## pro-2 Nucleolar complex protein 2 homolog, Caenorhabditis elegans

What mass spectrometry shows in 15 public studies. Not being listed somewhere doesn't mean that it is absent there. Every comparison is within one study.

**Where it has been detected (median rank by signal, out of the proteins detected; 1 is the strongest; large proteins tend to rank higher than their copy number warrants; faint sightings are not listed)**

- gonad — no. 660 of 2500 (1 study)
- young adult — no. 1400 of 5200 (2 studies, 1300 to 1500)
- whole animal — no. 2000 of 5000 (3 studies, 1600 to 2800)
- L4 larva — no. 2500 of 6000 (1 study)
- whole organism — no. 2300 of 4500 (2 studies, 2300 to 2400)
- whole body — no. 2500 of 5200 (5 studies, 1100 to 3100)

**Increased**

- whole adult Caenorhabditis elegans worms fed E. coli HT115; ncl-1 RNAi vs control RNAi at adult day 2: 2× (n=5)
- whole adult Caenorhabditis elegans worms fed E. coli HT115; ncl-1 RNAi vs control RNAi at adult day 6: 2.7× (n=5)
- whole adult Caenorhabditis elegans worms fed E. coli HT115; ncl-1 RNAi vs control RNAi at adult day 12: 3.5× (n=5)

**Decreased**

- whole adult C. elegans worms; day 5 vs day 1 of adulthood, wild type: 2.2× (n=4)
- whole adult Caenorhabditis elegans worms fed E. coli HT115; adult day 12 vs adult day 2, both control RNAi: 1.8× (n=5)

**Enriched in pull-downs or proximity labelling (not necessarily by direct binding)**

- streptavidin bead pull-downs from gravid adult Caenorhabditis elegans lysate; unmodified C RNA bait vs beads only: quantified only in unmodified C (n=3)

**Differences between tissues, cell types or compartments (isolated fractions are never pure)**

- Caenorhabditis elegans; gonad vs intestine, single-worm tissue: 30× higher (n=6)
- Caenorhabditis elegans; gonad vs intestine, tissue pooled from five worms: 4.1× higher (n=4)